**Enhancer of polycomb homolog (Epc2), Rattus norvegicus [D4ADG5]**

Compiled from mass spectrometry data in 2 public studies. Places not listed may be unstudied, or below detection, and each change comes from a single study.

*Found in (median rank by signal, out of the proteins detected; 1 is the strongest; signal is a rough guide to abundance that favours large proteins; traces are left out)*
- R28 cells — rank 2600 of 4200 (1 study)
- INS-1E cells — rank 6800 of 10000 (1 study)

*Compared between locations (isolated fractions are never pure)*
- Rattus norvegicus INS-1E cells; membrane fraction vs total lysate: 2.2× higher (n=3)